Title: Akkermansia muciniphila Amuc_0374 DNA polymerase III subunit alpha

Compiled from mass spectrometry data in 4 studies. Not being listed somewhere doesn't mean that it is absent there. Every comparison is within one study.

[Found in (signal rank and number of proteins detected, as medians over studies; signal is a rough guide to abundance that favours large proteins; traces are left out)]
cultured cells: rank 410 of 1100 (2 studies, 250 to 580)
feces (Mus musculus with Bacteroides caecimuris with Akkermansia muciniphila): rank 2400 of 3900 (1 study)

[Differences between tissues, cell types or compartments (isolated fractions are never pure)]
secreted fractions of Akkermansia muciniphila culture medium; extracellular vesicles vs EV-free supernatant: 3.6-fold higher (n=3)